# Tetraspanin (Tsp42El) in Drosophila melanogaster

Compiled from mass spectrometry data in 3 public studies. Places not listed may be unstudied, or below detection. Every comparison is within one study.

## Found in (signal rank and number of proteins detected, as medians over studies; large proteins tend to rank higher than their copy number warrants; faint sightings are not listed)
- prepupa  no. 1700 of 6900 (1 study)
- larva  no. 2500 of 5100 (2 studies, 1500 to 3400)

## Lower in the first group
- dissected guts of adult female Drosophila melanogaster; P. entomophila infection (16 h) vs uninfected: 2-fold (n=5)